Sulfurtransferase (Tst1), Drosophila melanogaster

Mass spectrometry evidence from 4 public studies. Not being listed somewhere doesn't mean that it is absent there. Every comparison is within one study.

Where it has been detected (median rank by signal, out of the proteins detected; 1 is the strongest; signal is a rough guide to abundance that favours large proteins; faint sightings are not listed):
testis | rank 680 of 5700 (1 study)
S2 cells (Drosophila melanogaster with Cricket paralysis virus) | rank 470 of 1400 (1 study)
S2 cells | rank 480 of 1400 (1 study)
embryo | rank 660 of 1600 (1 study)
midgut | rank 1100 of 2400 (1 study)